# I79_022091 (Protein kinase C delta-binding protein) in Cricetulus griseus [G3IEE4]

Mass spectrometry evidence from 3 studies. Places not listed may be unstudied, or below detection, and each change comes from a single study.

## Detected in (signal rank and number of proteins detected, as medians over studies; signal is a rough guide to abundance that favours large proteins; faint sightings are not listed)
- CHO-K1 cells: no. 1200 of 5000 (2 studies, 1100 to 1300)
- CHO-K1GS cells: no. 1300 of 4700 (1 study)

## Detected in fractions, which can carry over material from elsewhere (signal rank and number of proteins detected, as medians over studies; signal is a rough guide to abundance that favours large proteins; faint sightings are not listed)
- CHO cells, subcellular fractions pooled: no. 410 of 4600 (1 study)